# Proteome of Erysipelatoclostridium ramosum DSM 1402 grown alone in BHI medium [1-358 of 1076]

Erysipelatoclostridium ramosum, also known as Clostridium ramosum, is a Gram-positive anaerobe from the human gut and part of a simplified eight-strain model of the intestinal microbiota. It was grown on its own, without bile acids, anaerobically at 37 °C in yeast-hemin brain heart infusion medium. Pellets were taken after six hours and analysed by label-free proteomics.

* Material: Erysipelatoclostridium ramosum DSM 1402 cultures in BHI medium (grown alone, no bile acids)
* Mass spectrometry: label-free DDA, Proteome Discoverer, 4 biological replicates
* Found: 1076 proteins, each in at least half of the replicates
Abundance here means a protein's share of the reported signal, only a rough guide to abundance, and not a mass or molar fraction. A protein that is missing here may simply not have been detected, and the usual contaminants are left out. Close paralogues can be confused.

| Rank | Id | Protein | Amount (%) |
| --- | --- | --- | --- |
| 1 | tuf | elongation factor Tu | 4.8 |
| 2 | WP_003537016.1 | bifunctional acetaldehyde-CoA/alcohol dehydrogenase | 4.7 |
| 3 | gap | type I glyceraldehyde-3-phosphate dehydrogenase | 3.1 |
| 4 | pgk | phosphoglycerate kinase | 2.2 |
| 5 | pflB | formate C-acetyltransferase | 2.2 |
| 6 | fusA | elongation factor G | 1.9 |
| 7 | WP_003537576.1 | GGGtGRT protein | 1.4 |
| 8 | tsf | translation elongation factor Ts | 1.4 |
| 9 | fba | class II fructose-1,6-bisphosphate aldolase | 1.3 |
| 10 | WP_008792065.1 | hypothetical protein | 1.3 |
| 11 | tpiA | triose-phosphate isomerase | 1.1 |
| 12 | pyk | pyruvate kinase | 1.1 |
| 13 | WP_003537578.1 | hypothetical protein | 1.1 |
| 14 | ptsP | phosphoenolpyruvate--protein phosphotransferase | 1 |
| 15 | dnaK | molecular chaperone DnaK | 1 |
| 16 | rplM | 50S ribosomal protein L13 | 1 |
| 17 | tig | trigger factor | 1 |
| 18 | WP_003537463.1 | hypothetical protein | 0.96 |
| 19 | rpsE | 30S ribosomal protein S5 | 0.95 |
| 20 | pfkA | 6-phosphofructokinase | 0.94 |
| 21 | nifJ | pyruvate:ferredoxin (flavodoxin) oxidoreductase | 0.94 |
| 22 | WP_003537367.1 | NADP-specific glutamate dehydrogenase | 0.93 |
| 23 | rplA | 50S ribosomal protein L1 | 0.91 |
| 24 | rplJ | 50S ribosomal protein L10 | 0.85 |
| 25 | WP_008792459.1 | mannose/fructose/sorbose PTS transporter subunit IIA | 0.85 |
| 26 | rpsB | 30S ribosomal protein S2 | 0.82 |
| 27 | rplC | 50S ribosomal protein L3 | 0.82 |
| 28 | WP_003538364.1 | PTS sugar transporter subunit IIB | 0.8 |
| 29 | rplB | 50S ribosomal protein L2 | 0.8 |
| 30 | atpA | V-type ATP synthase subunit A | 0.77 |
| 31 | rpsD | 30S ribosomal protein S4 | 0.77 |
| 32 | rplQ | 50S ribosomal protein L17 | 0.73 |
| 33 | rplE | 50S ribosomal protein L5 | 0.72 |
| 34 | rpsM | 30S ribosomal protein S13 | 0.69 |
| 35 | rfbB | dTDP-glucose 4,6-dehydratase | 0.65 |
| 36 | groL | chaperonin GroEL | 0.63 |
| 37 | rplV | 50S ribosomal protein L22 | 0.63 |
| 38 | rplD | 50S ribosomal protein L4 | 0.62 |
| 39 | WP_003536877.1 | HU family DNA-binding protein | 0.61 |
| 40 | rpoB | DNA-directed RNA polymerase subunit beta | 0.6 |
| 41 | WP_003539662.1 | PTS lactose/cellobiose transporter subunit IIA | 0.57 |
| 42 | rplN | 50S ribosomal protein L14 | 0.55 |
| 43 | rplO | 50S ribosomal protein L15 | 0.55 |
| 44 | rpsG | 30S ribosomal protein S7 | 0.54 |
| 45 | atpB | V-type ATP synthase subunit B | 0.54 |
| 46 | rpsC | 30S ribosomal protein S3 | 0.52 |
| 47 | rpsQ | 30S ribosomal protein S17 | 0.51 |
| 48 | gpmI | 2,3-bisphosphoglycerate-independent phosphoglycerate mutase | 0.51 |
| 49 | rplX | 50S ribosomal protein L24 | 0.49 |
| 50 | rpmC | 50S ribosomal protein L29 | 0.48 |
| 51 | WP_009299431.1 | glutamine synthetase III | 0.48 |
| 52 | rpsH | 30S ribosomal protein S8 | 0.47 |
| 53 | WP_003534831.1 | peptide ABC transporter substrate-binding protein | 0.47 |
| 54 | acpP | acyl carrier protein | 0.45 |
| 55 | rpoC | DNA-directed RNA polymerase subunit beta' | 0.45 |
| 56 | ilvC | ketol-acid reductoisomerase | 0.44 |
| 57 | greA | transcription elongation factor GreA | 0.43 |
| 58 | raiA | ribosome-associated translation inhibitor RaiA | 0.43 |
| 59 | argG | argininosuccinate synthase | 0.42 |
| 60 | rplU | 50S ribosomal protein L21 | 0.42 |
| 61 | lon | endopeptidase La | 0.42 |
| 62 | WP_003536249.1 | phospho-sugar mutase | 0.42 |
| 63 | rplS | 50S ribosomal protein L19 | 0.41 |
| 64 | rpoA | DNA-directed RNA polymerase subunit alpha | 0.41 |
| 65 | pgi | glucose-6-phosphate isomerase | 0.4 |
| 66 | rplW | 50S ribosomal protein L23 | 0.4 |
| 67 | rpsS | 30S ribosomal protein S19 | 0.4 |
| 68 | WP_003538022.1 | pyruvate, phosphate dikinase | 0.39 |
| 69 | purL | phosphoribosylformylglycinamidine synthase | 0.39 |
| 70 | rpsJ | 30S ribosomal protein S10 | 0.38 |
| 71 | WP_003536614.1 | iron-containing alcohol dehydrogenase | 0.38 |
| 72 | WP_008793102.1 | hypothetical protein | 0.37 |
| 73 | WP_008792717.1 | IMP dehydrogenase | 0.35 |
| 74 | rplK | 50S ribosomal protein L11 | 0.35 |
| 75 | secA | preprotein translocase subunit SecA | 0.35 |
| 76 | atpD | F0F1 ATP synthase subunit beta | 0.34 |
| 77 | WP_009307076.1 | hypothetical protein | 0.34 |
| 78 | htpG | molecular chaperone HtpG | 0.34 |
| 79 | WP_003537716.1 | branched-chain amino acid aminotransferase | 0.32 |
| 80 | WP_003537297.1 | V-type ATP synthase subunit E | 0.32 |
| 81 | WP_003538124.1 | hypothetical protein | 0.32 |
| 82 | ackA | acetate kinase | 0.31 |
| 83 | WP_003536067.1 | rubrerythrin family protein | 0.3 |
| 84 | dnaN | DNA polymerase III subunit beta | 0.28 |
| 85 | rpsP | 30S ribosomal protein S16 | 0.28 |
| 86 | rfbA | glucose-1-phosphate thymidylyltransferase RfbA | 0.28 |
| 87 | rplT | 50S ribosomal protein L20 | 0.28 |
| 88 | glmM | phosphoglucosamine mutase | 0.27 |
| 89 | ftsZ | cell division protein FtsZ | 0.26 |
| 90 | pyk | pyruvate kinase | 0.25 |
| 91 | pnp | polyribonucleotide nucleotidyltransferase | 0.24 |
| 92 | rpsR | 30S ribosomal protein S18 | 0.24 |
| 93 | WP_003534394.1 | hypothetical protein | 0.24 |
| 94 | WP_117561299.1 | phosphoenolpyruvate carboxykinase | 0.24 |
| 95 | carB | carbamoyl-phosphate synthase large subunit | 0.24 |
| 96 | malH | 6-phospho-alpha-glucosidase | 0.24 |
| 97 | WP_003536246.1 | phosphocarrier protein HPr | 0.23 |
| 98 | WP_003538363.1 | PTS sugar transporter subunit IIB | 0.23 |
| 99 | fabG_2 | 3-oxoacyl-[acyl-carrier-protein] reductase | 0.23 |
| 100 | rpmB | 50S ribosomal protein L28 | 0.23 |
| 101 | rplP | 50S ribosomal protein L16 | 0.22 |
| 102 | WP_003536580.1 | YebC/PmpR family DNA-binding transcriptional regulator | 0.22 |
| 103 | rpsL | 30S ribosomal protein S12 | 0.22 |
| 104 | fabF | beta-ketoacyl-ACP synthase II | 0.22 |
| 105 | trxA | thioredoxin | 0.21 |
| 106 | WP_003534888.1 | PTS sugar transporter subunit IIB | 0.21 |
| 107 | gltA | NADPH-dependent glutamate synthase | 0.21 |
| 108 | infB | translation initiation factor IF-2 | 0.2 |
| 109 | xseB | exodeoxyribonuclease VII small subunit | 0.2 |
| 110 | rfbC | dTDP-4-dehydrorhamnose 3,5-epimerase | 0.2 |
| 111 | WP_009300673.1 | phosphate propanoyltransferase | 0.2 |
| 112 | purH | bifunctional phosphoribosylaminoimidazolecarboxamide formyltransferase/IMP cyclohydrolase | 0.2 |
| 113 | WP_003538987.1 | DUF561 domain-containing protein | 0.2 |
| 114 | WP_003535496.1 | serine--tRNA ligase | 0.19 |
| 115 | WP_003536874.1 | glycoside hydrolase family 1 protein | 0.18 |
| 116 | clpB | ATP-dependent chaperone ClpB | 0.18 |
| 117 | rpsU | 30S ribosomal protein S21 | 0.18 |
| 118 | WP_003534639.1 | cold-shock protein | 0.18 |
| 119 | gatA | Asp-tRNA(Asn)/Glu-tRNA(Gln) amidotransferase subunit GatA | 0.17 |
| 120 | mreB | rod shape-determining protein | 0.17 |
| 121 | WP_003534898.1 | peptidylprolyl isomerase | 0.17 |
| 122 | gatB | Asp-tRNA(Asn)/Glu-tRNA(Gln) amidotransferase subunit GatB | 0.17 |
| 123 | glyA | serine hydroxymethyltransferase | 0.17 |
| 124 | rpmD | 50S ribosomal protein L30 | 0.16 |
| 125 | frr | ribosome recycling factor | 0.16 |
| 126 | WP_003539637.1 | hypothetical protein | 0.16 |
| 127 | rplI | 50S ribosomal protein L9 | 0.16 |
| 128 | rplR | 50S ribosomal protein L18 | 0.16 |
| 129 | der | ribosome biogenesis GTPase Der | 0.15 |
| 130 | WP_003536896.1 | ferritin | 0.15 |
| 131 | carB_2 | carbamoyl-phosphate synthase large subunit | 0.15 |
| 132 | WP_003534559.1 | trypsin-like peptidase domain-containing protein | 0.15 |
| 133 | WP_008793066.1 | Cof-type HAD-IIB family hydrolase | 0.14 |
| 134 | uvrA | excinuclease ABC subunit UvrA | 0.14 |
| 135 | glmS | glutamine--fructose-6-phosphate transaminase (isomerizing) | 0.14 |
| 136 | fabD | ACP S-malonyltransferase | 0.14 |
| 137 | ychF | redox-regulated ATPase YchF | 0.14 |
| 138 | pepV | dipeptidase PepV | 0.14 |
| 139 | argS | arginine--tRNA ligase | 0.14 |
| 140 | rpmA | 50S ribosomal protein L27 | 0.14 |
| 141 | WP_003536543.1 | 6-phospho-beta-glucosidase | 0.13 |
| 142 | WP_003538622.1 | phosphoglycerate dehydrogenase | 0.13 |
| 143 | WP_003535397.1 | 6-phosphogluconolactonase | 0.13 |
| 144 | lysS | lysine--tRNA ligase | 0.13 |
| 145 | prs | ribose-phosphate pyrophosphokinase | 0.13 |
| 146 | WP_003539212.1 | isocitrate/isopropylmalate dehydrogenase family protein | 0.13 |
| 147 | rpsK | 30S ribosomal protein S11 | 0.13 |
| 148 | WP_009300034.1 | CpsD/CapB family tyrosine-protein kinase | 0.13 |
| 149 | WP_003535468.1 | Hsp20/alpha crystallin family protein | 0.13 |
| 150 | prfA | peptide chain release factor 1 | 0.13 |
| 151 | ffh | signal recognition particle protein | 0.13 |
| 152 | ald | alanine dehydrogenase | 0.12 |
| 153 | purC | phosphoribosylaminoimidazolesuccinocarboxamide synthase | 0.12 |
| 154 | WP_003534547.1 | ferredoxin | 0.12 |
| 155 | typA | translational GTPase TypA | 0.12 |
| 156 | WP_003535809.1 | MupG family TIM beta-alpha barrel fold protein | 0.12 |
| 157 | rbr3A_2 | hypothetical protein | 0.12 |
| 158 | ilvD | dihydroxy-acid dehydratase | 0.12 |
| 159 | WP_201899869.1 | polysaccharide deacetylase family protein | 0.12 |
| 160 | nagA | N-acetylglucosamine-6-phosphate deacetylase | 0.12 |
| 161 | WP_003539203.1 | 6-phospho-beta-glucosidase | 0.11 |
| 162 | glgC | glucose-1-phosphate adenylyltransferase | 0.11 |
| 163 | sepF | cell division protein SepF | 0.11 |
| 164 | proS | proline--tRNA ligase | 0.11 |
| 165 | arcA | arginine deiminase | 0.11 |
| 166 | serC | 3-phosphoserine/phosphohydroxythreonine transaminase | 0.11 |
| 167 | thrC | threonine synthase | 0.11 |
| 168 | WP_003536576.1 | Ldh family oxidoreductase | 0.11 |
| 169 | WP_003537293.1 | hypothetical protein | 0.11 |
| 170 | WP_201899587.1 | M60 family metallopeptidase | 0.11 |
| 171 | WP_003537291.1 | hypothetical protein | 0.11 |
| 172 | alaS | alanine--tRNA ligase | 0.11 |
| 173 | asd | aspartate-semialdehyde dehydrogenase | 0.11 |
| 174 | WP_008793109.1 | alpha/beta hydrolase | 0.11 |
| 175 | WP_003536211.1 | DUF6465 family protein | 0.11 |
| 176 | rpsF | 30S ribosomal protein S6 | 0.11 |
| 177 | guaA | glutamine-hydrolyzing GMP synthase | 0.1 |
| 178 | glgD | glucose-1-phosphate adenylyltransferase subunit GlgD | 0.1 |
| 179 | purM | phosphoribosylformylglycinamidine cyclo-ligase | 0.1 |
| 180 | grpE | nucleotide exchange factor GrpE | 0.1 |
| 181 | WP_003536901.1 | response regulator transcription factor | 0.1 |
| 182 | ftsH | ATP-dependent zinc metalloprotease FtsH | 0.1 |
| 183 | tkt | transketolase | 0.099 |
| 184 | WP_008791731.1 | PFL family protein | 0.098 |
| 185 | apeA | aminopeptidase | 0.098 |
| 186 | leuA | 2-isopropylmalate synthase | 0.097 |
| 187 | rpsO | 30S ribosomal protein S15 | 0.097 |
| 188 | rpmG | 50S ribosomal protein L33 | 0.095 |
| 189 | WP_003536959.1 | putative manganese-dependent inorganic diphosphatase | 0.095 |
| 190 | gltX | glutamate--tRNA ligase | 0.095 |
| 191 | WP_003534833.1 | dipeptide ABC transporter ATP-binding protein | 0.094 |
| 192 | upp | uracil phosphoribosyltransferase | 0.094 |
| 193 | pyrH | UMP kinase | 0.093 |
| 194 | WP_009009539.1 | phenylpyruvate tautomerase MIF-related protein | 0.093 |
| 195 | pyrG | CTP synthase | 0.091 |
| 196 | WP_003538189.1 | LacI family transcriptional regulator | 0.09 |
| 197 | fabZ | 3-hydroxyacyl-ACP dehydratase FabZ | 0.09 |
| 198 | WP_003536950.1 | sulfide/dihydroorotate dehydrogenase-like FAD/NAD-binding protein | 0.09 |
| 199 | WP_003537829.1 | hypothetical protein | 0.089 |
| 200 | fhs | formate--tetrahydrofolate ligase | 0.089 |
| 201 | WP_003536545.1 | HPr family phosphocarrier protein | 0.088 |
| 202 | WP_008791117.1 | aminopeptidase P family protein | 0.088 |
| 203 | dapD | 2,3,4,5-tetrahydropyridine-2,6-dicarboxylate N-acetyltransferase | 0.087 |
| 204 | pfkB | 1-phosphofructokinase | 0.086 |
| 205 | nusA | transcription termination factor NusA | 0.085 |
| 206 | nagB | glucosamine-6-phosphate deaminase | 0.084 |
| 207 | WP_003535655.1 | hypothetical protein | 0.083 |
| 208 | gltB | glutamate synthase large subunit | 0.083 |
| 209 | WP_003536744.1 | DAK2 domain-containing protein | 0.083 |
| 210 | adrA_2 | sensor domain-containing diguanylate cyclase | 0.082 |
| 211 | WP_003534834.1 | ABC transporter ATP-binding protein | 0.082 |
| 212 | sufC | Fe-S cluster assembly ATPase SufC | 0.082 |
| 213 | WP_003538595.1 | RidA family protein | 0.079 |
| 214 | hisS | histidine--tRNA ligase | 0.078 |
| 215 | WP_118249299.1 | leucyl aminopeptidase family protein | 0.078 |
| 216 | ileS | isoleucine--tRNA ligase | 0.078 |
| 217 | galE | UDP-glucose 4-epimerase GalE | 0.078 |
| 218 | WP_008792022.1 | hypothetical protein | 0.077 |
| 219 | pyrB | aspartate carbamoyltransferase catalytic subunit | 0.077 |
| 220 | WP_003538100.1 | ROK family protein | 0.077 |
| 221 | nusG | transcription termination/antitermination protein NusG | 0.077 |
| 222 | gyrA | DNA gyrase subunit A | 0.077 |
| 223 | ligA | NAD-dependent DNA ligase LigA | 0.075 |
| 224 | mnmE | tRNA uridine-5-carboxymethylaminomethyl(34) synthesis GTPase MnmE | 0.075 |
| 225 | WP_003539214.1 | aconitate hydratase | 0.075 |
| 226 | aroD | type I 3-dehydroquinate dehydratase | 0.073 |
| 227 | WP_003537790.1 | O-acetylhomoserine aminocarboxypropyltransferase/cysteine synthase | 0.073 |
| 228 | WP_003534654.1 | nucleoid-associated protein | 0.073 |
| 229 | rny | ribonuclease Y | 0.071 |
| 230 | aspS | aspartate--tRNA ligase | 0.071 |
| 231 | purD_1 | phosphoribosylamine--glycine ligase | 0.071 |
| 232 | glyQS | glycine--tRNA ligase | 0.07 |
| 233 | groS | co-chaperone GroES | 0.07 |
| 234 | WP_008791774.1 | YtxH domain-containing protein | 0.069 |
| 235 | recA | recombinase RecA | 0.068 |
| 236 | asnS | asparagine--tRNA ligase | 0.068 |
| 237 | manA | class I mannose-6-phosphate isomerase | 0.068 |
| 238 | rpmI | 50S ribosomal protein L35 | 0.068 |
| 239 | WP_003538104.1 | IreB family regulatory phosphoprotein | 0.068 |
| 240 | carA | carbamoyl phosphate synthase small subunit | 0.066 |
| 241 | efp | elongation factor P | 0.065 |
| 242 | rpmE | 50S ribosomal protein L31 | 0.065 |
| 243 | rpoD | RNA polymerase sigma factor RpoD | 0.065 |
| 244 | WP_003536105.1 | PLP-dependent aminotransferase family protein | 0.065 |
| 245 | WP_003538995.1 | acetyl-CoA carboxylase biotin carboxylase subunit | 0.064 |
| 246 | ftsE | cell division ATP-binding protein FtsE | 0.064 |
| 247 | hprK | HPr(Ser) kinase/phosphatase | 0.062 |
| 248 | WP_224209105.1 | hypoxanthine phosphoribosyltransferase | 0.062 |
| 249 | WP_003538040.1 | peptidylprolyl isomerase | 0.062 |
| 250 | rpsZ | type Z 30S ribosomal protein S14 | 0.062 |
| 251 | leuS | leucine--tRNA ligase | 0.061 |
| 252 | adk | adenylate kinase | 0.06 |
| 253 | leuD | 3-isopropylmalate dehydratase small subunit | 0.06 |
| 254 | WP_003538107.1 | beta-propeller fold lactonase family protein | 0.06 |
| 255 | WP_003536958.1 | PAS domain-containing protein | 0.06 |
| 256 | rpoE | DNA-directed RNA polymerase subunit delta | 0.059 |
| 257 | obg |  | 0.058 |
| 258 | WP_008791498.1 | PTS sugar transporter subunit IIB | 0.058 |
| 259 | WP_003537292.1 | V-type ATPase subunit | 0.058 |
| 260 | WP_003535241.1 | PTS system mannose/fructose/sorbose family transporter subunit IID | 0.058 |
| 261 | metK | methionine adenosyltransferase | 0.057 |
| 262 | argD | aspartate aminotransferase family protein | 0.057 |
| 263 | rnj | ribonuclease J | 0.057 |
| 264 | WP_029481769.1 | GTP-binding protein | 0.057 |
| 265 | metG | methionine--tRNA ligase | 0.056 |
| 266 | purB | adenylosuccinate lyase | 0.056 |
| 267 | cysK | cysteine synthase A | 0.056 |
| 268 | proA | glutamate-5-semialdehyde dehydrogenase | 0.056 |
| 269 | nadC | carboxylating nicotinate-nucleotide diphosphorylase | 0.056 |
| 270 | aroF | 3-deoxy-7-phosphoheptulonate synthase | 0.056 |
| 271 | infC | translation initiation factor IF-3 | 0.055 |
| 272 | galU | UTP--glucose-1-phosphate uridylyltransferase GalU | 0.055 |
| 273 | WP_008792617.1 | NAD(P)/FAD-dependent oxidoreductase | 0.055 |
| 274 | treC | alpha,alpha-phosphotrehalase | 0.054 |
| 275 | purA | adenylosuccinate synthase | 0.053 |
| 276 | WP_003538266.1 | DUF4479 domain-containing protein | 0.053 |
| 277 | WP_003535627.1 | arsenate reductase family protein | 0.053 |
| 278 | ilvB | biosynthetic-type acetolactate synthase large subunit | 0.053 |
| 279 | tyrS | tyrosine--tRNA ligase | 0.053 |
| 280 | WP_003536589.1 | cyclic-di-AMP receptor | 0.052 |
| 281 | WP_003537136.1 | aspartate kinase | 0.052 |
| 282 | WP_003536895.1 | glutamate synthase subunit beta | 0.052 |
| 283 | ftsY | signal recognition particle-docking protein FtsY | 0.052 |
| 284 | pheT | phenylalanine--tRNA ligase subunit beta | 0.052 |
| 285 | WP_009009308.1 | threonine ammonia-lyase | 0.051 |
| 286 | pheS | phenylalanine--tRNA ligase subunit alpha | 0.05 |
| 287 | WP_003536340.1 | ATP-binding cassette domain-containing protein | 0.05 |
| 288 | WP_050754557.1 | rubrerythrin family protein | 0.05 |
| 289 | WP_201900263.1 | M18 family aminopeptidase | 0.049 |
| 290 | WP_003538868.1 | PTS transporter subunit EIIC | 0.049 |
| 291 | WP_003537683.1 | diaminopimelate dehydrogenase | 0.049 |
| 292 | WP_118672128.1 | nitronate monooxygenase family protein | 0.048 |
| 293 | WP_003537573.1 | glycoside hydrolase family 1 protein | 0.048 |
| 294 | dapA | 4-hydroxy-tetrahydrodipicolinate synthase | 0.048 |
| 295 | WP_003539046.1 | hypothetical protein | 0.048 |
| 296 | WP_003536927.1 | L-aspartate oxidase | 0.048 |
| 297 | atpF_2 | V-type ATP synthase subunit F | 0.047 |
| 298 | WP_003539519.1 | family 1 glycosylhydrolase | 0.047 |
| 299 | murA | UDP-N-acetylglucosamine 1-carboxyvinyltransferase | 0.047 |
| 300 | WP_009009436.1 | DivIVA domain-containing protein | 0.047 |
| 301 | sufB | Fe-S cluster assembly protein SufB | 0.047 |
| 302 | leuB | 3-isopropylmalate dehydrogenase | 0.046 |
| 303 | WP_008791382.1 | DEAD/DEAH box helicase | 0.046 |
| 304 | thrS | threonine--tRNA ligase | 0.046 |
| 305 | WP_195992292.1 | LemA family protein | 0.045 |
| 306 | WP_003538020.1 | DEAD/DEAH box helicase | 0.045 |
| 307 | accA | acetyl-CoA carboxylase carboxyltransferase subunit alpha | 0.045 |
| 308 | malL_1 | alpha-glucosidase | 0.044 |
| 309 | WP_035110694.1 | FprA family A-type flavoprotein | 0.044 |
| 310 | argF | ornithine carbamoyltransferase | 0.043 |
| 311 | ywlF | ribose 5-phosphate isomerase B | 0.043 |
| 312 | WP_003537330.1 | SPFH/Band 7/PHB domain protein | 0.043 |
| 313 | WP_003535740.1 | hypothetical protein | 0.042 |
| 314 | WP_003536095.1 | DegV family protein | 0.042 |
| 315 | WP_003539633.1 | ABC transporter ATP-binding protein | 0.042 |
| 316 | WP_003538185.1 | Mur ligase domain-containing protein | 0.042 |
| 317 | WP_003537776.1 | RNA-binding transcriptional accessory protein | 0.041 |
| 318 | dnaJ | molecular chaperone DnaJ | 0.041 |
| 319 | rpmF | 50S ribosomal protein L32 | 0.041 |
| 320 | argH | argininosuccinate lyase | 0.04 |
| 321 | WP_003538057.1 | NifU family protein | 0.04 |
| 322 | asnB | asparagine synthase (glutamine-hydrolyzing) | 0.04 |
| 323 | pyrE | orotate phosphoribosyltransferase | 0.04 |
| 324 | lepA | translation elongation factor 4 | 0.04 |
| 325 | folD | bifunctional methylenetetrahydrofolate dehydrogenase/methenyltetrahydrofolate cyclohydrolase FolD | 0.04 |
| 326 | glgA | glycogen synthase GlgA | 0.039 |
| 327 | gyrB | DNA topoisomerase (ATP-hydrolyzing) subunit B | 0.039 |
| 328 | WP_009009120.1 | thioredoxin family protein | 0.039 |
| 329 | WP_003538133.1 | glycoside hydrolase family 1 protein | 0.039 |
| 330 | pepT | peptidase T | 0.039 |
| 331 | valS | valine--tRNA ligase | 0.038 |
| 332 | dmdA | 3-isopropylmalate dehydratase large subunit | 0.038 |
| 333 | WP_008791746.1 | glycoside hydrolase family 1 protein | 0.037 |
| 334 | pyrD | dihydroorotate dehydrogenase | 0.037 |
| 335 | glmU | bifunctional UDP-N-acetylglucosamine diphosphorylase/glucosamine-1-phosphate N-acetyltransferase GlmU | 0.037 |
| 336 | WP_003538252.1 | aldose 1-epimerase family protein | 0.037 |
| 337 | WP_003537138.1 | homoserine dehydrogenase | 0.037 |
| 338 | WP_003535225.1 | flavodoxin family protein | 0.037 |
| 339 | WP_022007348.1 | Cof-type HAD-IIB family hydrolase | 0.037 |
| 340 | WP_003538576.1 | transcriptional regulator Spx | 0.036 |
| 341 | infA | translation initiation factor IF-1 | 0.036 |
| 342 | WP_003538002.1 | fructose PTS transporter subunit IIB | 0.036 |
| 343 | atpF | F0F1 ATP synthase subunit B | 0.036 |
| 344 | trxB | thioredoxin-disulfide reductase | 0.036 |
| 345 | noc | nucleoid occlusion protein | 0.036 |
| 346 | WP_003538385.1 | YneF family protein | 0.036 |
| 347 | WP_008791715.1 | DJ-1/PfpI family protein | 0.036 |
| 348 | WP_201900498.1 | penicillin-binding protein | 0.035 |
| 349 | WP_003538366.1 | helix-turn-helix domain-containing protein | 0.035 |
| 350 | parC | DNA topoisomerase IV subunit A | 0.035 |
| 351 | WP_008791897.1 | HD domain-containing protein | 0.035 |
| 352 | pflA | pyruvate formate lyase-activating protein | 0.034 |
| 353 | WP_003535868.1 | MoxR family ATPase | 0.034 |
| 354 | WP_003535086.1 | deoxyuridine 5'-triphosphate nucleotidohydrolase | 0.034 |
| 355 | WP_008792097.1 | SRPBCC family protein | 0.034 |
| 356 | WP_003536541.1 | 6-phospho-beta-glucosidase | 0.033 |
| 357 | atpG | ATP synthase F1 subunit gamma | 0.033 |
| 358 | WP_003536170.1 | aspartate kinase | 0.033 |

Elongation factor Tu and a bifunctional acetaldehyde-CoA/alcohol dehydrogenase lead the list. Glycolytic enzymes, pyruvate formate-lyase and sugar phosphotransferase system components are prominent, which fits fermentative growth on the sugars in the medium.